Peptidyl-prolyl cis-trans isomerase CYP21-3, mitochondrial (CYP21-3), Arabidopsis thaliana

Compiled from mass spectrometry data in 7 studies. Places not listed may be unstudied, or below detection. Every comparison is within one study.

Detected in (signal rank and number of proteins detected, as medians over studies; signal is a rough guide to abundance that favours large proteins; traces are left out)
cell suspension culture | #2300 of 4800 (1 study)
whole plant | #3100 of 6300 (3 studies, 2100 to 3900)
seedling | #3100 of 5400 (2 studies, 2200 to 4000)
seed | #5400 of 7800 (1 study)

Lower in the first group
Arabidopsis thaliana plants; nitrogen starvation vs control with nitrogen, in atg5 knockout: 3x (n=4)